Title: nac – Nascent polypeptide-associated complex protein, Nitrososphaera viennensis

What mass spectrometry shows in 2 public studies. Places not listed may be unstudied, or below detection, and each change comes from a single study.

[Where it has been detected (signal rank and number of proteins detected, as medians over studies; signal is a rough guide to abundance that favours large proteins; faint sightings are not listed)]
* cultured cells — #260 of 1100 (2 studies, 210 to 310)

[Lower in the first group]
* Nitrososphaera viennensis strain EN76 cultures | 0.1 mM vs 2 mM inorganic carbon, with catalase | 1.8× (n=9)
* Nitrososphaera viennensis strain EN76 cultures | 0 mM vs 0.25 mM inorganic carbon, with pyruvate | 1.5× (n=5)